Title: BP0721 Probable aminotransferase in Bordetella pertussis

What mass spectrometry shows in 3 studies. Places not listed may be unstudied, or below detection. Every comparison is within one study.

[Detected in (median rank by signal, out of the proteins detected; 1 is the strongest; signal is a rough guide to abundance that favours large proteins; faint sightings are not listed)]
cultured cells — no. 610 of 1400 (3 studies, 560 to 870)

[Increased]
hfq deletion vs wild type, both in iron-depleted medium, in Bordetella pertussis Tohama I cultured in Steiner-Scholte medium: 3.8× (n=4)

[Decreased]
iron-depleted vs iron-replete medium, wild type, in Bordetella pertussis Tohama I cultured in Steiner-Scholte medium: 2.1× (n=4)